Rexo4 (RNA exonuclease 4) in Mus musculus [Q6PAQ4]

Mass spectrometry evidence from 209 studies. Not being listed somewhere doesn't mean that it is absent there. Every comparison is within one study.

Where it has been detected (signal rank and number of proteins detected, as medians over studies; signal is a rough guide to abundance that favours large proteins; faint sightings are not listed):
naive CD4+ T cells	#1100 of 4200 (2 studies, 940 to 1300)
Th17 cells	#1300 of 6000 (1 study)
spermatocytes	#1500 of 7000 (1 study)
pancreatic cancer organoids	#1300 of 5100 (1 study)
E0771 cells	#1600 of 6000 (1 study)
embryo	#1700 of 5700 (1 study)
head	#1700 of 5800 (1 study)
CD8+ T cells	#1900 of 6700 (12 studies, middle half 1500 to 2200)
B16-F10 cells	#2000 of 7400 (1 study)
spinal cord stem cell cultures	#1600 of 4900 (1 study)
lymph node T cells	#2000 of 7000 (1 study)
MEF cells	#1700 of 5100 (1 study)
activated B cells	#2100 of 7800 (2 studies, 1400 to 2800)
MH22a cells	#1900 of 6300 (1 study)
posterior presomitic mesoderm	#2100 of 7400 (1 study)
BV-2 cells	#2000 of 6200 (3 studies, 1600 to 2800)
anterior presomitic mesoderm	#2300 of 7500 (1 study)
spermatogonia	#2000 of 5900 (2 studies, 1700 to 2300)
LM3 cells	#2000 of 5800 (1 study)
blood progenitor cells	#2400 of 8300 (1 study)
naive CD8+ T cells	#1800 of 4700 (2 studies, 1500 to 2200)
pluripotent stem cells	#2200 of 7000 (1 study)
B cells	#2100 of 6000 (3 studies, 1200 to 3400)
J774A.1 cells	#2100 of 5900 (1 study)
somites	#2400 of 7500 (1 study)
cytotoxic T cells	#2300 of 6600 (5 studies, 2200 to 2500)
T cells	#2200 of 6100 (3 studies, 2100 to 2400)
Neuro-2a cells	#2300 of 6900 (3 studies, 2100 to 3300)
spleen B cells	#2200 of 5900 (2 studies, 2000 to 2400)
IMG microglial cells	#2600 of 7700 (2 studies, 2300 to 2900)
BMA3.1A7 cells	#2200 of 5500 (1 study)
CD4+ T cells	#2500 of 7100 (6 studies, 1700 to 3000)
immortalized bone marrow-derived macrophages	#2100 of 4800 (4 studies, 1600 to 2400)
NIH-3T3 cells	#2400 of 6200 (4 studies, 1700 to 3300)
muscle satellite cells	#1600 of 2700 (1 study)
primary myoblasts	#2200 of 5000 (2 studies, 1400 to 2900)
spinal cord neural stem cells	#2200 of 5400 (1 study)
Ba/F3 cells	#2300 of 5300 (2 studies, 2100 to 2400)
Y1 cells	#1800 of 3400 (1 study)
gastruloids	#2300 of 5000 (1 study)
activated CD4+ T cells	#2200 of 4600 (2 studies, 2100 to 2200)
immortalized macrophages	#2300 of 4900 (1 study)
muscle stem cells	#2700 of 6900 (1 study)
embryonic stem cells	#2300 of 5000 (20 studies, middle half 2100 to 2900)
Pfa1 cells	#2100 of 4100 (1 study)
bone marrow inflammatory monocytes	#2700 of 6700 (1 study)
RAW264.7 cells	#2400 of 5300 (3 studies, 2100 to 2900)
Th2 cells	#2900 of 7200 (2 studies, 1800 to 4000)
mIMCD-3 cells	#2500 of 5100 (2 studies, 2300 to 2700)
preCFU-E bone marrow progenitors	#2300 of 4400 (1 study)
intestinal crypts	#2200 of 4100 (1 study)
hepatoma cells	#3300 of 8600 (1 study)
LLC cells	#2600 of 5500 (1 study)
small cell lung cancer cells	#2700 of 5700 (1 study)
kidney medullary cells	#2400 of 4200 (1 study)
retinal progenitor cells	#2500 of 4700 (1 study)
embryonic fibroblasts	#3000 of 6500 (14 studies, middle half 2000 to 3300)
tenocytes	#2900 of 6200 (1 study)
N9 microglia	#2900 of 6300 (1 study)
microglia	#3000 of 6100 (4 studies, 1000 to 4300)
colon epithelium (Mus musculus with Citrobacter rodentium)	#3000 of 6300 (1 study)
thymus	#3400 of 7900 (2 studies, 3200 to 3600)
blastocyst	#2600 of 4400 (3 studies, 2100 to 2700)
fibroblasts	#3400 of 7900 (1 study)
CGR8 cells	#3000 of 6000 (1 study)
bone marrow monocytes	#2500 of 4100 (1 study)
preMegE bone marrow progenitors	#2500 of 4200 (1 study)
lung adenocarcinoma cells	#3000 of 5500 (1 study)
hematopoietic progenitor cells	#3300 of 6600 (1 study)
glomerulus	#3200 of 6300 (1 study)
embryo head	#3500 of 7400 (1 study)
neural retina	#3300 of 6200 (2 studies, 3200 to 3400)
marginal zone B cells	#2900 of 4900 (1 study)
splenic marginal zone B cells	#3000 of 4900 (1 study)
podocytes	#3600 of 7400 (1 study)
C2C12 cells	#3600 of 7200 (1 study)
NSC-34 cells	#3400 of 6300 (1 study)
cortical neurons	#4000 of 8600 (1 study)
hepatocytes	#3800 of 7700 (2 studies, 2900 to 4700)
forebrain excitatory neurons	#3000 of 4700 (1 study)
bone marrow pro/pre-B cells	#2800 of 4200 (1 study)
AML12 cells	#3300 of 5600 (2 studies, 2300 to 4200)
colon epithelial cells	#3800 of 7300 (2 studies, 3600 to 3900)
cancer-associated fibroblasts	#3300 of 5500 (1 study)
ML-1 cells	#3800 of 7000 (1 study)
MutuDC cells	#3700 of 6400 (1 study)
ovary	#3800 of 6900 (2 studies, 3600 to 4100)
neuroblastoma tumor	#4200 of 8200 (2 studies, 4000 to 4400)
pancreatic cancer cells	#3900 of 7100 (1 study)
kidney glomerulus	#4500 of 8800 (1 study)
bone marrow-derived macrophages	#4200 of 7800 (3 studies, 3200 to 4500)
bEnd.3 cells	#3600 of 5600 (1 study)
spinal cord macrophages	#4600 of 8400 (1 study)
brain	#4900 of 9400 (3 studies, 4800 to 6200)
primary neurons	#4800 of 9200 (1 study)
retina	#4000 of 6100 (5 studies, 1300 to 4900)
mast cells	#4200 of 6600 (1 study)
lung tumor	#3900 of 5500 (1 study)
spleen	#4600 of 7900 (6 studies, 1400 to 5500)
liver	#4600 of 7600 (8 studies, middle half 3300 to 5800)
glomeruli	#5200 of 9700 (1 study)
round spermatids	#4600 of 7000 (1 study)
Hepa 1-6 cells	#4800 of 7800 (1 study)
colon	#5300 of 9400 (2 studies, 5000 to 5700)
peritoneal macrophages	#4600 of 6800 (1 study)
testis	#4900 of 7200 (1 study)
kidney	#5700 of 9200 (2 studies, 4800 to 6500)
cerebral cortex	#5700 of 8600 (1 study)

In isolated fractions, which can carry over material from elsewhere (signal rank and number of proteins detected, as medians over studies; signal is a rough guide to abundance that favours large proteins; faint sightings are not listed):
pluripotent stem cells, chromatin	#430 of 5600 (1 study)
embryonic stem cells, chromatin	#510 of 3500 (5 studies, 190 to 740)
epiblast stem cells, chromatin	#580 of 4000 (1 study)
embryonic stem cells, nucleus	#650 of 4900 (2 studies, 530 to 770)
C2C12 cells, nucleus	#720 of 5800 (1 study)
early differentiated embryonic stem cells, chromatin	#780 of 4200 (1 study)

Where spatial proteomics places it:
nucleus, non-chromatin	E14TG2a cells

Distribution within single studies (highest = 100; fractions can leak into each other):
blastocyst 100, morula 52, 8-cell embryo 50, 4-cell embryo 23, down to late 2-cell embryo 11
microglia 100, BV-2 cells 92, cultured microglia 11
fractions of neural stem cells: whole 100, nucleus 97, cytosol 44

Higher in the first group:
8-cell embryo vs 4-cell embryo, in mouse oocytes and preimplantation embryos: 2.1x (n=3)
LPS + IL-4 stimulation vs naive, in primary B cells from mouse lymph nodes, activated in culture: 1.7x (n=3)
activated vs naive, in primary B cells from mouse lymph nodes: 2.7x (n=3)
LPS and IL-4 (24 h) vs naive, in CD19+ B cells sorted from lymph nodes of adult C57BL/6 mice: 1.9x (n=3)
anti-CD40 + IL-4 (40 h) vs naive, in B cells purified from lymph nodes of adult C57BL/6 mice: 2.1x (n=3)
anti-IgM + anti-CD40 (40 h) vs naive, in B cells purified from lymph nodes of adult C57BL/6 mice: 1.7x (n=3)
anti-IgM + anti-CD40 + IL-4 (40 h) vs naive, in B cells purified from lymph nodes of adult C57BL/6 mice: 1.8x (n=3)
anti-IgM + IL-4 (40 h) vs naive, in B cells purified from lymph nodes of adult C57BL/6 mice: 1.7x (n=3)
blastocyst vs full-grown oocyte, in blastocysts from C57BL/6J female x PWK/PhJ male mice, cultured in vitro from 8-cell embryos vs full-grown oocytes of C57BL/6J female mice: quantified only in Blastocyst (n=2)
CD3/CD28 activation for 48 h vs non-stimulated, empty vector, in primary CD4+ T cells from mice transduced with an empty vector: 1.5x (n=4)
wild-type C. rodentium-attached cells (6 dpi) vs uninfected, in EpCAM+ colonic epithelial cells sorted from distal colon of C57BL/6 mice: 1.4x (n=3)
CRM12 C. rodentium-attached cells (6 dpi) vs uninfected, in EpCAM+ colonic epithelial cells sorted from distal colon of C57BL/6 mice: 1.5x (n=3)
CYLD-deficient vs wild-type, day 4 of reprogramming, in mouse embryonic fibroblasts and early iPSC colonies during reprogramming with Yamanaka factors: 1.7x (n=3)
48 h of epiblast-like cell induction vs untreated, in mouse embryonic stem cells (E14TG2a) differentiated towards epiblast-like cells: 1.7x (n=4)
72 h of epiblast-like cell induction vs untreated, in mouse embryonic stem cells (E14TG2a) differentiated towards epiblast-like cells: 1.7x (n=4)
epiblast-like stem cells (72 h) vs 2iL ground state, in mouse E14Tg2a embryonic stem cells: 1.6x (n=3)
CHIR99021 only (PD0325901 withdrawn) for 1 day vs 2iL, in mouse E14Tg2a embryonic stem cells: 1.9x (n=3)
PD0325901 only (CHIR99021 withdrawn) for 3 days vs 2iL, in mouse E14Tg2a embryonic stem cells: 1.6x (n=3)
wild-type Citrobacter rodentium infection vs uninfected, in intestinal epithelial cells isolated from the colon of mice: 2.1x (n=2)
Mycobacterium tuberculosis infection (MOI 5, 24 h) vs uninfected, in J774.2 mouse macrophage cells: 2.2x (n=3)
liver-specific Lonp1 knockout vs wild type, in liver of mice: 2.1x (n=3)
low arginine vs normal arginine medium, both with DMSO, in mouse MBEC4 brain microvascular endothelial cells: 1.7x (n=3)
valinomycin vs vehicle, in mouse NIH-3T3 fibroblasts: quantified only in Valinomycin (n=3)
rod-specific Vhl knockout vs control, in photoreceptor segments of retinas from 2.5-month-old mice: 14x (n=6)
spared nerve injury vs sham surgery, 14 days after, in sciatic nerve of 4-week-old male mice: 1.9x (n=6)

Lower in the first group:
rapamycin vs no rapamycin, both with anti-IgM + anti-CD40 + IL-4, in primary B cells from mouse lymph nodes, activated in culture: 1.6x (n=3)
Compound 27 Elovl1 inhibitor (5 days) vs vehicle, in cytoplasmic fraction of bone marrow cells from INR leukemic mice co-cultured with bone marrow endothelial cells: 2.1x (n=3)
4 weeks vs 1 week of age, in brain of C57BL/6J mice: 4x (n=9)
C. rodentium-attached vs non-attached cells, wild-type infection at 6 dpi, in EpCAM+ colonic epithelial cells sorted from distal colon of C57BL/6 mice: 2x (n=3)
C. rodentium-attached vs non-attached cells, CRM12 infection at 6 dpi, in EpCAM+ colonic epithelial cells sorted from distal colon of C57BL/6 mice: 1.5x (n=3)
oxaliplatin (25 uM, 48 h) vs vehicle, in cultured dorsal root ganglion explants of adult wild-type mice: 1.7x (n=4)
2i + LIF medium vs serum + LIF medium, in chromatin purified by SPACE from 46C mouse embryonic stem cells: 1.7x (n=2)
high-fat diet-induced obesity vs chow-fed control, in inguinal white adipose tissue of adult male C57BL/6J mice: quantified only in chow control (n=5)
differentiated enterocyte-like state (Wnt inhibition with IWP-2) vs crypt-like state (Wnt stimulation with CHIR99021), in mini-gut organoids grown from mouse Lgr5+ intestinal stem cells in Matrigel: 1.8x (n=3)
differentiated (Wnt inhibition, IWP-2) vs crypt-like (Wnt stimulation, CHIR99021), in mini-gut organoids grown in Matrigel from mouse Lgr5+ intestinal stem cells: 1.8x (n=3)
4 weeks vs 1 week of age, in kidney of C57BL/6J mice: 1.8x (n=10)
14-week-old vs 4-week-old females, in sciatic nerve of C57BL/6J mice: quantified only in female 4 wk (n=3)
zygotene vs leptotene spermatocytes, in sorted male germ cells from mouse testis: 1.6x (n=3)

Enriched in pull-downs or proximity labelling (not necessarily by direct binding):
FUS pull-down vs control pull-down, in affinity pull-downs from cultured mouse cells: 3.7x (n=4)
EU-labelled vs no-EU control, 0 h of NANOG degradation, in EU-RNA click-chemistry pull-downs from mouse embryonic stem cells: quantified only in EU 0 h (n=3)
EU-labelled vs no-EU control, 2 h of NANOG degradation, in EU-RNA click-chemistry pull-downs from mouse embryonic stem cells: quantified only in EU 2 h (n=3)
EU-labelled vs no-EU control, 6 h of NANOG degradation, in EU-RNA click-chemistry pull-downs from mouse embryonic stem cells: 3.4x (n=3)
Biotin-pd7SK pull-down vs scrambled Biotin-scr control, in streptavidin pull-downs with biotinylated RNA oligonucleotides from lysate of mouse NSC-34 cells: 8.9x (n=3)
EED pull-down from wild-type vs Eed knockout cells, in anti-EED pull-downs from mouse trophoblast stem cells: 3.6x (n=3)

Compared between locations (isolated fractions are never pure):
nucleus vs cytosol, in mouse neural stem cells: 2.1x higher (n=4)
pDC vs cDC1, in Mus musculus: 1.8x lower (n=4)